**Toxoplasma gondii TGGT1_289830 – putative eukaryotic initiation factor-3, delta subunit**

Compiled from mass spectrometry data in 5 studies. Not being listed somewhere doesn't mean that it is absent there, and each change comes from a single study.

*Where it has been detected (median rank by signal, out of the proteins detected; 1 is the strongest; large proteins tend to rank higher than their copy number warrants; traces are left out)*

- tachyzoites  no. 260 of 4400 (3 studies, 200 to 850)
- cultured cells  no. 320 of 2600 (1 study)

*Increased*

- Toxoplasma gondii infection vs uninfected — cultured human cells — quantified only in infected (n=6)